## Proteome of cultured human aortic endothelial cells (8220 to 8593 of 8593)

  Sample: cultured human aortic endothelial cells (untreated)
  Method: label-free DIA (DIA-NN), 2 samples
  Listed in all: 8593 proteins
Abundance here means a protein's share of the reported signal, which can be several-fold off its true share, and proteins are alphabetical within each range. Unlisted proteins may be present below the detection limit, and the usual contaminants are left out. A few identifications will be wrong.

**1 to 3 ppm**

  ANO8
  ARID4A
  ARMCX4
  CACHD1
  CDC25C
  CDKN2B
  CEBPD
  CEP350
  CHST3
  DTWD1
  EID2
  ENC1
  EZH1
  FAM171B
  FMNL1
  GRPEL2
  HIC1
  IFIT1
  IFT43
  IFT80
  KLHL6
  LRIG2
  MBP
  MCTP1
  MEIS1/MEIS2
  MELK
  NBEAL1
  PANK3
  PCDHB13
  PLEKHG4
  PLPP2
  PRG4
  RBL1
  RNFT1
  RTL10
  SESN1
  SOWAHC
  STAB2
  TICAM1
  TINF2
  TIPIN
  TNKS
  TRAF1
  ZFHX3
  ZNF280D
  ZNF503

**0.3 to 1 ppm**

  ABCA2
  ABCB1
  ACAP3
  ACCS
  ACP5
  ADAMTS12
  ADAMTS15
  ADCK5
  ADIPOR1
  ADNP2
  ADPRM
  ADSS1
  ALPK3
  AMIGO2
  AREL1
  ARID3A
  ATP7B
  B3GALNT1
  BCL6B
  BLZF1
  BUB1
  C4orf33
  CA4
  CA8
  CAMK1D
  CCBE1
  CCDC82
  CDCA2
  CDCA5
  CELSR1
  CENPI
  CENPL
  CENPU
  CEP135
  CEP164
  CEP89
  CFAP97
  CGAS
  CHN2
  CKB
  CNNM4
  COA1
  COA8
  COL4A6
  COQ2
  CORO2A
  CPA4
  CPT1C
  CPXM1
  CRISPLD1
  CRY2
  CRYAB
  CTDSP2
  CTDSPL
  DDIT4
  DENND5B
  DGCR2
  DIS3L
  DISC1
  DNAH8
  DOK3
  DTX3
  DYNC2I1
  ELFN1
  ELK4
  ELN
  ENTPD4
  ENTPD7
  EPC2
  EPS8L1
  FAM111B
  FAM118A
  FAM193B
  FAM78A
  FANCA
  FBXL2
  FBXO6
  FICD
  FIRRM
  FOXO3
  FST
  FUNDC1
  FUOM
  GATA4
  GGT1
  GID4
  GJC1
  GPR143
  GPRIN3
  GUCY1A1
  HACD1
  HACD4
  HAL
  HIVEP1
  HJURP
  HMGN4
  HPS1
  HSPBAP1
  IFI27
  IFIT2
  IFNAR1
  IL10RB
  IL15RA
  IL18R1
  INAFM2
  ING2
  INO80D
  IPMK
  IRF7
  JADE2
  JOSD1
  KALRN
  KANSL2
  KCTD2
  KIFC3
  KITLG
  KLF6
  KLHL8
  KLRG1
  KMT2B
  KMT2C
  LDLRAD3
  LIFR
  LOXL1
  LRRC8B
  MARK1
  MBTD1
  MCRIP2
  MEDAG
  MEIS2
  MFSD14B
  MFSD3
  MID2
  MIGA1
  MLLT10
  MMS22L
  MREG
  MRNIP
  MTG2
  N4BP2
  NAB1
  NACAD
  NAV2
  NDFIP2
  NFIL3
  NGRN
  NINJ1
  NOS1
  NPHP4
  NRSN2
  ORMDL1
  OTUD1
  PAOX
  PAPLN
  PARD3B
  PBX1
  PCGF2
  PDE4B
  PDK4
  PELI2
  PGF
  PIAS3
  PIEZO2
  PITPNM3
  PKP2
  PLCD4
  PLEKHA4
  PLEKHG3
  PM20D2
  POLL
  PPFIBP2
  PPIP5K1
  PPP1R3B
  PRICKLE2
  PRR5L
  PSRC1
  PTPN18
  PXMP4
  RAD18
  RAD51AP1
  RAD51C
  RAPGEF4
  RBFA
  RCBTB2
  REPS2
  RESF1
  RFLNA
  RHBDD3
  RILP
  RIMKLB
  RNF135
  RNF141
  RNF6
  ROBO3
  RUBCN
  SAMTOR
  SANBR
  SBNO2
  SCML2
  SEMA3D
  SEZ6L2
  SFR1
  SH3GL2
  SIRT7
  SKI
  SLC15A3
  SLC22A4
  SLC25A26
  SLC5A3
  SLC67A1
  SLC7A2
  SMARCD3
  SMC1B
  SMIM11
  SMIM7
  SMPDL3B
  SNAPC3
  SORBS1
  SPNS2
  SSBP2
  STC2
  STK17B
  STX1A
  SUSD1
  SUV39H2
  SYBU
  SYDE1
  SYNPO2
  TATDN2
  TCTN2
  TFAP4
  TIFA
  TIMELESS
  TMEM134
  TMEM39A
  TMEM62
  TMOD1
  TNF
  TNFRSF14
  TNFRSF21
  TOB2
  TP53
  TPRN
  TRAF3IP2
  TRAF5
  TRDMT1
  TRIM14
  TRIM2
  TSPYL4
  UBE2Q2
  UBOX5
  UHMK1
  UNC5B
  USP35
  USP46
  VEGFC
  WBP1L
  WDR62
  XAF1
  ZBTB1
  ZBTB20
  ZBTB7B
  ZC3H3
  ZDHHC17
  ZDHHC2
  ZFPM2
  ZFYVE28
  ZNF146
  ZNF217
  ZNF267
  ZNF277
  ZNF407
  ZNF654
  ZNF792
  ZNF865
  ZSCAN26

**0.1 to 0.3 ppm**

  ABCB11
  ABHD17C
  ACKR3
  ALDH8A1
  ARSJ
  BCL2L11
  BTN3A1
  BTN3A2
  CDKN1C
  CFB
  CHST11
  CKAP2L
  CLMP
  CTC1
  DOP1A
  E2F3
  FOXF1
  GTDC1
  IFRD1
  IL16
  KIAA1549
  KIF19
  MDM1
  METAP1D
  MMP28
  NLRC5
  NOS1AP
  NR1H2
  NR3C2
  NRN1
  OTUB2
  PAPPA
  PDGFRB
  PLXNB3
  PRKCQ
  PTPDC1
  PYROXD1
  RAB3C
  RAMP2
  RASA4
  SLC35D2
  SLC43A2
  ST3GAL5
  TMEM143
  TPPP
  WDR25
  WHR1
  ZNF195
  ZNF417
  ZNF697
  ZNF791

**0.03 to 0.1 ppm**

  TLL1